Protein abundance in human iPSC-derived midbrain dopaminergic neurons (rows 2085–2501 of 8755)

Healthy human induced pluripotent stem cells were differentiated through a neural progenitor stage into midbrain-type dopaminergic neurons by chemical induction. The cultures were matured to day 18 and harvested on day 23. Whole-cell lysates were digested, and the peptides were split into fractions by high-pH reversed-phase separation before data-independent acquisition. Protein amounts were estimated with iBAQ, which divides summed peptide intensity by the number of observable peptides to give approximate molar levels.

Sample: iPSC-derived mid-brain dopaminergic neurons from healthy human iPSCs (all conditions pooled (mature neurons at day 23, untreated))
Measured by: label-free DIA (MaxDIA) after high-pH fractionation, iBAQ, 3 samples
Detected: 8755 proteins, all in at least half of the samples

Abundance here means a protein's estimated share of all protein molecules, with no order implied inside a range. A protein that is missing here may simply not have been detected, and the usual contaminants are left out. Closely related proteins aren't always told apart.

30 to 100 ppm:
Gene	Protein
AARSD1	Alanyl-tRNA editing protein Aarsd1
AASS	Alpha-aminoadipic semialdehyde synthase, mitochondrial
ABHD12	Lysophosphatidylserine lipase ABHD12
ACADS	Short-chain specific acyl-CoA dehydrogenase, mitochondrial
ACBD3	Golgi resident protein GCP60
ACOX3	Peroxisomal acyl-coenzyme A oxidase 3
ACSL1	Long-chain-fatty-acid--CoA ligase 1
ADAP1	Arf-GAP with dual PH domain-containing protein 1
AGAP3	Arf-GAP with GTPase, ANK repeat and PH domain-containing protein 3
AIMP2	Aminoacyl tRNA synthase complex-interacting multifunctional protein 2
AK5	Adenylate kinase isoenzyme 5
AK6	Adenylate kinase isoenzyme 6
AKAP12	A-kinase anchor protein 12
AKAP17A	A-kinase anchor protein 17A
AKT1	RAC-alpha serine/threonine-protein kinase
ALDH16A1	Aldehyde dehydrogenase family 16 member A1
ANKFY1	Rabankyrin-5
ANTXR1	Anthrax toxin receptor 1
AP3D1	AP-3 complex subunit delta-1
APOE	Apolipoprotein E
APOO	MICOS complex subunit MIC26
APP	Amyloid-beta precursor protein
ARGLU1	Arginine and glutamate-rich protein 1
ARID3A	AT-rich interactive domain-containing protein 3A
ARL1	ADP-ribosylation factor-like protein 1
ARL6IP6	ADP-ribosylation factor-like protein 6-interacting protein 6
ARSA	Arylsulfatase A
ASAP2	Arf-GAP with SH3 domain, ANK repeat and PH domain-containing protein 2
ASMTL	Probable bifunctional dTTP/UTP pyrophosphatase/methyltransferase protein
ATG3	Ubiquitin-like-conjugating enzyme ATG3
ATP6AP1	V-type proton ATPase subunit S1
ATXN7L3B	Ataxin-7-like protein 3B
AUH	Methylglutaconyl-CoA hydratase, mitochondrial
B4GALNT1	Beta-1,4 N-acetylgalactosaminyltransferase 1
B4GALT2	Beta-1,4-galactosyltransferase 2
BAG1	BAG family molecular chaperone regulator 1
BAIAP2	BAR/IMD domain-containing adapter protein 2
BCL2L1	Bcl-2-like protein 1
BCL7B	B-cell CLL/lymphoma 7 protein family member B
BCR	Breakpoint cluster region protein
BIN1	Myc box-dependent-interacting protein 1
BORCS5	BLOC-1-related complex subunit 5
C18orf32	UPF0729 protein C18orf32
CACNA2D3	Voltage-dependent calcium channel subunit alpha-2/delta-3
CADM2	Cell adhesion molecule 2
CADM3	Cell adhesion molecule 3
CALB2	Calretinin
CAP2	Adenylyl cyclase-associated protein 2
CAT	Catalase
CBR4	3-oxoacyl-[acyl-carrier-protein] reductase
CBS	Cystathionine beta-synthase
CCNH	Cyclin-H
CD99	CD99 antigen
CDC42BPB	Serine/threonine-protein kinase MRCK beta
CDC42EP4	Cdc42 effector protein 4
CDK5RAP3	CDK5 regulatory subunit-associated protein 3
CDKN2AIPNL	CDKN2AIP N-terminal-like protein
CELF4	CUGBP Elav-like family member 4
CELF5	CUGBP Elav-like family member 5
CEP41	Centrosomal protein of 41 kDa
CHORDC1	Cysteine and histidine-rich domain-containing protein 1
CLASP1	CLIP-associating protein 1
CLIP1	CAP-Gly domain-containing linker protein 1
CLP1	Polyribonucleotide 5'-hydroxyl-kinase Clp1
CNPY3	Protein canopy homolog 3
COPS3	COP9 signalosome complex subunit 3
COPS7A	COP9 signalosome complex subunit 7a
COPS7B	COP9 signalosome complex subunit 7b
CORO2B	Coronin-2B
COX14	Cytochrome c oxidase assembly protein COX14
CPSF1	Cleavage and polyadenylation specificity factor subunit 1
CRIPT	Cysteine-rich PDZ-binding protein
CTNNBIP1	Beta-catenin-interacting protein 1
CUL4B	Cullin-4B
CWC15	Spliceosome-associated protein CWC15 homolog
CYBC1	Cytochrome b-245 chaperone 1
DAB1	Disabled homolog 1
DAP3	Small ribosomal subunit protein mS29
DBT	Lipoamide acyltransferase component of branched-chain alpha-keto acid dehydrogenase complex, mitochondrial
DCAKD	Dephospho-CoA kinase domain-containing protein
DDI2	Protein DDI1 homolog 2
DERL1	Derlin-1
DIP2C	Disco-interacting protein 2 homolog C
DIS3	Exosome complex exonuclease RRP44
DNAJB11	DnaJ homolog subfamily B member 11
DNAJB6	DnaJ homolog subfamily B member 6
DNAJC13	DnaJ homolog subfamily C member 13
DNAJC6	Auxilin
DOCK7	Dedicator of cytokinesis protein 7
DRAP1	Dr1-associated corepressor
DUSP12	Dual specificity protein phosphatase 12
DYM	Dymeclin
ECHDC1	Ethylmalonyl-CoA decarboxylase
EDC3	Enhancer of mRNA-decapping protein 3
EEF1A2	Elongation factor 1-alpha 2
EFNB3	Ephrin-B3
EIF5B	Eukaryotic translation initiation factor 5B
EML1	Echinoderm microtubule-associated protein-like 1
EPM2AIP1	EPM2A-interacting protein 1
EPS15	Epidermal growth factor receptor substrate 15
ERLEC1	Endoplasmic reticulum lectin 1
ESYT1	Extended synaptotagmin-1
ESYT2	Extended synaptotagmin-2
ETHE1	Persulfide dioxygenase ETHE1, mitochondrial
EXOSC6	Exosome complex component MTR3
FAHD1	Oxaloacetate tautomerase FAHD1, mitochondrial
FAM241B	Protein FAM241B
FAM50A	Protein FAM50A
FBL	rRNA 2'-O-methyltransferase fibrillarin
FGF13	Fibroblast growth factor 13
FMNL2	Formin-like protein 2
FUNDC2	FUN14 domain-containing protein 2
FYN	Tyrosine-protein kinase Fyn
GADD45GIP1	Large ribosomal subunit protein mL64
GALNT1	Polypeptide N-acetylgalactosaminyltransferase 1
GATAD2A	Transcriptional repressor p66-alpha
GBF1	Golgi-specific brefeldin A-resistance guanine nucleotide exchange factor 1
GCHFR	GTP cyclohydrolase 1 feedback regulatory protein
GDPD1	Lysophospholipase D GDPD1
GFPT1	Glutamine--fructose-6-phosphate aminotransferase [isomerizing] 1
GLG1	Golgi apparatus protein 1
GLS	Glutaminase kidney isoform, mitochondrial
GLTP	Glycolipid transfer protein
GLYR1	Cytokine-like nuclear factor N-PAC
GMPPA	Mannose-1-phosphate guanylyltransferase regulatory subunit alpha
GNA11	Guanine nucleotide-binding protein subunit alpha-11
GNB3	Guanine nucleotide-binding protein G(I)/G(S)/G(T) subunit beta-3
GNG4	Guanine nucleotide-binding protein G(I)/G(S)/G(O) subunit gamma-4
GOLGA7	Golgin subfamily A member 7
GOLT1B	Vesicle transport protein GOT1B
GRM2	Metabotropic glutamate receptor 2
GRPEL1	GrpE protein homolog 1, mitochondrial
GSDME	Gasdermin-E
HARS2	Histidine--tRNA ligase, mitochondrial
HDHD2	Haloacid dehalogenase-like hydrolase domain-containing protein 2
HEATR5B	HEAT repeat-containing protein 5B
HIBCH	3-hydroxyisobutyryl-CoA hydrolase, mitochondrial
HIKESHI	Protein Hikeshi
HNRNPLL	Heterogeneous nuclear ribonucleoprotein L-like
HNRNPUL1	Heterogeneous nuclear ribonucleoprotein U-like protein 1
HOOK3	Protein Hook homolog 3
HSPA6/HSPA7	Heat shock 70 kDa protein 6
HSPBP1	Hsp70-binding protein 1
IDE	Insulin-degrading enzyme
IFT122	Intraflagellar transport protein 122 homolog
ING4	Inhibitor of growth protein 4
INPP4A	Inositol polyphosphate-4-phosphatase type I A
INPP5A	Inositol polyphosphate-5-phosphatase A
ISLR2	Immunoglobulin superfamily containing leucine-rich repeat protein 2
ITFG1	T-cell immunomodulatory protein
JAGN1	Protein jagunal homolog 1
KATNAL2	Katanin p60 ATPase-containing subunit A-like 2
KATNB1	Katanin p80 WD40 repeat-containing subunit B1
KCTD5	BTB/POZ domain-containing protein KCTD5
KIAA0513	Uncharacterized protein KIAA0513
KIDINS220	Kinase D-interacting substrate of 220 kDa
KIF21A	Kinesin-like protein KIF21A
LANCL2	LanC-like protein 2
LAP3	Cytosol aminopeptidase
LARP1	La-related protein 1
LARS2	Leucine--tRNA ligase, mitochondrial
LBH	Protein LBH
LGALS3	Galectin-3
LIN28B	Lin-28 homolog B
LMAN1	Protein ERGIC-53
LNPK	Endoplasmic reticulum junction formation protein lunapark
LRCH2	Leucine-rich repeat and calponin homology domain-containing protein 2
LRRFIP1	Leucine-rich repeat flightless-interacting protein 1
LSM14B	Protein LSM14 homolog B
LSM4	U6 snRNA-associated Sm-like protein LSm4
LYPD1	Ly6/PLAUR domain-containing protein 1
LZTFL1	Leucine zipper transcription factor-like protein 1
MACO1	Macoilin
MAD1L1	Mitotic spindle assembly checkpoint protein MAD1
MAP2K1	Dual specificity mitogen-activated protein kinase kinase 1
MAP7D1	MAP7 domain-containing protein 1
MAPK10	Mitogen-activated protein kinase 10
MAPK6	Mitogen-activated protein kinase 6
MAPKAPK2	MAP kinase-activated protein kinase 2
MBD3	Methyl-CpG-binding domain protein 3
MCCC2	Methylcrotonoyl-CoA carboxylase beta chain, mitochondrial
MCFD2	Multiple coagulation factor deficiency protein 2
MCM3	DNA replication licensing factor MCM3
MCU	Calcium uniporter protein, mitochondrial
MECR	Enoyl-[acyl-carrier-protein] reductase, mitochondrial
MED20	Mediator of RNA polymerase II transcription subunit 20
MFN2	Mitofusin-2
MFSD10	Major facilitator superfamily domain-containing protein 10
MINDY1	Ubiquitin carboxyl-terminal hydrolase MINDY-1
MINDY3	Ubiquitin carboxyl-terminal hydrolase MINDY-3
MLST8	Target of rapamycin complex subunit LST8
MMP15	Matrix metalloproteinase-15
MMUT	Methylmalonyl-CoA mutase, mitochondrial
MORF4L1	Mortality factor 4-like protein 1
MPZL1	Myelin protein zero-like protein 1
MRPL14	Large ribosomal subunit protein uL14m
MRPL15	Large ribosomal subunit protein uL15m
MRPL20	Large ribosomal subunit protein bL20m
MRPL41	Large ribosomal subunit protein mL41
MRPL44	Large ribosomal subunit protein mL44
MRPL47	Large ribosomal subunit protein uL29m
MRPS33	Small ribosomal subunit protein mS33
MSH2	DNA mismatch repair protein Msh2
MTA1	Metastasis-associated protein MTA1
MYADM	Myeloid-associated differentiation marker
NACA	Nascent polypeptide-associated complex subunit alpha, muscle-specific form
NAGA	Alpha-N-acetylgalactosaminidase
NAMPT	Nicotinamide phosphoribosyltransferase
NANS	N-acetylneuraminate-9-phosphate synthase
NAT10	RNA cytidine acetyltransferase
NCBP1	Nuclear cap-binding protein subunit 1
NCBP2	Nuclear cap-binding protein subunit 2
NCBP3	Nuclear cap-binding protein subunit 3
NCK2	Cytoplasmic protein NCK2
NCLN	BOS complex subunit NCLN
NDUFA8	NADH dehydrogenase [ubiquinone] 1 alpha subcomplex subunit 8
NEBL	Nebulette
NECAP1	Adaptin ear-binding coat-associated protein 1
NFS1	Cysteine desulfurase
NHLRC2	NHL repeat-containing protein 2
NIF3L1	NIF3-like protein 1
NIT2	Omega-amidase NIT2
NKIRAS1	NF-kappa-B inhibitor-interacting Ras-like protein 1
NLGN4X/NLGN4Y	Neuroligin-4, X-linked
NME3	Nucleoside diphosphate kinase 3
NME4	Nucleoside diphosphate kinase, mitochondrial
NME7	Nucleoside diphosphate kinase homolog 7
NR2F1	COUP transcription factor 1
NRDC	Nardilysin
NRF1	Nuclear respiratory factor 1
NRXN1	Neurexin-1
NSMCE2	E3 SUMO-protein ligase NSE2
NT5C2	Cytosolic purine 5'-nucleotidase
NTN1	Netrin-1
NUBP2	Cytosolic Fe-S cluster assembly factor NUBP2
NUCB1	Nucleobindin-1
NUDCD3	NudC domain-containing protein 3
NUDT3	Diphosphoinositol polyphosphate phosphohydrolase 1
NUP153	Nuclear pore complex protein Nup153
NUP210	Nuclear pore membrane glycoprotein 210
NUP37	Nucleoporin Nup37
OGT	UDP-N-acetylglucosamine--peptide N-acetylglucosaminyltransferase 110 kDa subunit
OSBPL8	Oxysterol-binding protein-related protein 8
OVCA2	Esterase OVCA2
PAAF1	Proteasomal ATPase-associated factor 1
PACS1	Phosphofurin acidic cluster sorting protein 1
PBX1	Pre-B-cell leukemia transcription factor 1
PBX2	Pre-B-cell leukemia transcription factor 2
PC	Pyruvate carboxylase, mitochondrial
PCBD2	Pterin-4-alpha-carbinolamine dehydratase 2
PCCA	Propionyl-CoA carboxylase alpha chain, mitochondrial
PCYT2	Ethanolamine-phosphate cytidylyltransferase
PDE12	2',5'-phosphodiesterase 12
PDE6D	Retinal rod rhodopsin-sensitive cGMP 3',5'-cyclic phosphodiesterase subunit delta
PDPK1/PDPK2P	3-phosphoinositide-dependent protein kinase 1
PDXK	Pyridoxal kinase
PEX11B	Peroxisomal membrane protein 11B
PHF5A	PHD finger-like domain-containing protein 5A
PHPT1	14 kDa phosphohistidine phosphatase
PIGU	GPI-anchor transamidase component PIGU
PIH1D1	PIH1 domain-containing protein 1
PIN4	Peptidyl-prolyl cis-trans isomerase NIMA-interacting 4
PITPNC1	Cytoplasmic phosphatidylinositol transfer protein 1
PKN1	Serine/threonine-protein kinase N1
PLA2G15	Lysosomal phospholipase A and acyltransferase
PLAA	Phospholipase A-2-activating protein
PLP1	Myelin proteolipid protein
PLS3	Plastin-3
PNN	Pinin
POLDIP3	Polymerase delta-interacting protein 3
POLR1D	DNA-directed RNA polymerases I and III subunit RPAC2
POLR2A	DNA-directed RNA polymerase II subunit RPB1
POLR2B	DNA-directed RNA polymerase II subunit RPB2
POLR2G	DNA-directed RNA polymerase II subunit RPB7
PPAT	Amidophosphoribosyltransferase
PPIL3	Peptidyl-prolyl cis-trans isomerase-like 3
PPIP5K2	Inositol hexakisphosphate and diphosphoinositol-pentakisphosphate kinase 2
PPM1L	Protein phosphatase 1L
PPP1CB	Serine/threonine-protein phosphatase PP1-beta catalytic subunit
PPP1CC	Serine/threonine-protein phosphatase PP1-gamma catalytic subunit
PPP1R9B	Neurabin-2
PPP2R5B	Serine/threonine-protein phosphatase 2A 56 kDa regulatory subunit beta isoform
PPP3CC	Serine/threonine-protein phosphatase 2B catalytic subunit gamma isoform
PRPF38A	Pre-mRNA-splicing factor 38A
PRPF40A	Pre-mRNA-processing factor 40 homolog A
PRPF6	Pre-mRNA-processing factor 6
PRUNE1	Exopolyphosphatase PRUNE1
PTCD1	Pentatricopeptide repeat-containing protein 1, mitochondrial
PTGFRN	Prostaglandin F2 receptor negative regulator
PTPN23	Tyrosine-protein phosphatase non-receptor type 23
PUM1	Pumilio homolog 1
QRICH1	Transcriptional regulator QRICH1
RAB23	Ras-related protein Rab-23
RAB30	Ras-related protein Rab-30
RAB5A	Ras-related protein Rab-5A
RAB8A	Ras-related protein Rab-8A
RABEP2	Rab GTPase-binding effector protein 2
RABGAP1	Rab GTPase-activating protein 1
RABGGTA	Geranylgeranyl transferase type-2 subunit alpha
RAD23A	UV excision repair protein RAD23 homolog A
RANBP6	Ran-binding protein 6
RARS2	Probable arginine--tRNA ligase, mitochondrial
RBBP9	Serine hydrolase RBBP9
RBM15B	Putative RNA-binding protein 15B
RBM26	RNA-binding protein 26
RBM42	RNA-binding protein 42
RER1	Protein RER1
RFC5	Replication factor C subunit 5
RIC8A	Chaperone Ric-8A
RMDN1	Regulator of microtubule dynamics protein 1
RNF214	RING finger protein 214
RNPEP	Aminopeptidase B
RPA3	Replication protein A 14 kDa subunit
RRBP1	Ribosome-binding protein 1
RSRC2	Arginine/serine-rich coiled-coil protein 2
RTF1	RNA polymerase-associated protein RTF1 homolog
SAMM50	Sorting and assembly machinery component 50 homolog
SAP30L	Histone deacetylase complex subunit SAP30L
SART1	U4/U6.U5 tri-snRNP-associated protein 1
SART3	Spliceosome associated factor 3, U4/U6 recycling protein
SCAMP3	Secretory carrier-associated membrane protein 3
SCFD1	Sec1 family domain-containing protein 1
SDHAF4	Succinate dehydrogenase assembly factor 4, mitochondrial
SDR39U1	Epimerase family protein SDR39U1
SEC11C	Signal peptidase complex catalytic subunit SEC11C
SEPTIN6	Septin-6
SGPL1	Sphingosine-1-phosphate lyase 1
SGTB	Small glutamine-rich tetratricopeptide repeat-containing protein beta
SH3GL3	Endophilin-A3
SIGMAR1	Sigma non-opioid intracellular receptor 1
SIN3B	Paired amphipathic helix protein Sin3b
SKIC3	Superkiller complex protein 3
SLC25A20	Mitochondrial carnitine/acylcarnitine carrier protein
SLC27A4	Long-chain fatty acid transport protein 4
SLC2A3/SLC2A14	Solute carrier family 2, facilitated glucose transporter member 3
SLC37A4	Glucose-6-phosphate exchanger SLC37A4
SLC44A2	Choline transporter-like protein 2
SMAP1	Stromal membrane-associated protein 1
SMARCE1	SWI/SNF-related matrix-associated actin-dependent regulator of chromatin subfamily E member 1
SMC3	Structural maintenance of chromosomes protein 3
SNRNP40	U5 small nuclear ribonucleoprotein 40 kDa protein
SORD	Sorbitol dehydrogenase
SPAG7	Sperm-associated antigen 7
SPAST	Spastin
SPCS1	Signal peptidase complex subunit 1
SPIN1	Spindlin-1
SPRYD3	SPRY domain-containing protein 3
SPTBN2	Spectrin beta chain, non-erythrocytic 2
SPTLC1	Serine palmitoyltransferase 1
SRPRA	Signal recognition particle receptor subunit alpha
SRR	Serine racemase
STK24	Serine/threonine-protein kinase 24
STRN3	Striatin-3
STX5	Syntaxin-5
STX6	Syntaxin-6
STXBP6	Syntaxin-binding protein 6
SUCLG2	Succinate--CoA ligase [GDP-forming] subunit beta, mitochondrial
SUMO1	Small ubiquitin-related modifier 1
SYN3	Synapsin-3
SYNJ2BP-COX16	Cytochrome c oxidase assembly protein COX16 homolog, mitochondrial
TAB1	TGF-beta-activated kinase 1 and MAP3K7-binding protein 1
TAC1	Protachykinin-1
TBC1D13	TBC1 domain family member 13
TBC1D15	TBC1 domain family member 15
TBCE	Tubulin-specific chaperone E
TCEAL4	Transcription elongation factor A protein-like 4
TCOF1	Treacle protein
TES	Testin
TGFBR1	TGF-beta receptor type-1
TH	Tyrosine 3-monooxygenase
THOP1	Thimet oligopeptidase
THUMPD1	THUMP domain-containing protein 1
TIMM22	Mitochondrial import inner membrane translocase subunit Tim22
TIMM8A	Mitochondrial import inner membrane translocase subunit Tim8 A
TM7SF2	Delta(14)-sterol reductase TM7SF2
TMEM205	Transmembrane protein 205
TMEM214	Transmembrane protein 214
TOM1L2	TOM1-like protein 2
TP53RK	EKC/KEOPS complex subunit TP53RK
TPH2	Tryptophan 5-hydroxylase 2
TPR	Nucleoprotein TPR
TRAPPC1	Trafficking protein particle complex subunit 1
TRAPPC5	Trafficking protein particle complex subunit 5
TSC22D4	TSC22 domain family protein 4
TTYH3	Protein tweety homolog 3
U2SURP	U2 snRNP-associated SURP motif-containing protein
UBAP2L	Ubiquitin-associated protein 2-like
UBE2O	(E3-independent) E2 ubiquitin-conjugating enzyme
UBE3A	Ubiquitin-protein ligase E3A
UBL4A	Ubiquitin-like protein 4A
UBR4	E3 ubiquitin-protein ligase UBR4
UFL1	E3 UFM1-protein ligase 1
UGCG	Ceramide glucosyltransferase
UMPS	Uridine 5'-monophosphate synthase
UQCC6	Ubiquinol-cytochrome c reductase complex assembly factor 6
UQCRQ	Cytochrome b-c1 complex subunit 8
USP10	Ubiquitin carboxyl-terminal hydrolase 10
USP11	Ubiquitin carboxyl-terminal hydrolase 11
USP47	Ubiquitin carboxyl-terminal hydrolase 47
VAMP2	Vesicle-associated membrane protein 2
VPS33B	Vacuolar protein sorting-associated protein 33B
VPS4B	Vacuolar protein sorting-associated protein 4B
VSTM2L	V-set and transmembrane domain-containing protein 2-like protein
WASH3P/WASH2P/WASHC1	Putative WAS protein family homolog 3
WDR44	WD repeat-containing protein 44
WDR47	WD repeat-containing protein 47
WDR70	WD repeat-containing protein 70
WIPI2	WD repeat domain phosphoinositide-interacting protein 2
WRNIP1	ATPase WRNIP1
XPOT	Exportin-T
ZCCHC3	Zinc finger CCHC domain-containing protein 3
ZFPL1	Zinc finger protein-like 1
ZNF326	DBIRD complex subunit ZNF326
ZNF428	Zinc finger protein 428
ZNF512	Zinc finger protein 512
ZNF768	Zinc finger protein 768
ZRANB2	Zinc finger Ran-binding domain-containing protein 2